Title: Neurospora crassa nuo13.4 NADH dehydrogenase [ubiquinone] 1 alpha subcomplex subunit

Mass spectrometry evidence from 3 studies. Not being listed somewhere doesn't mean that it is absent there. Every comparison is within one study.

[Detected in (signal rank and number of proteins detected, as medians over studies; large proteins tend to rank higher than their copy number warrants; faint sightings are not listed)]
cultured cells  rank 970 of 3200 (2 studies, 930 to 1000)
mycelium  rank 1400 of 3600 (1 study)
conidia  rank 1600 of 3600 (1 study)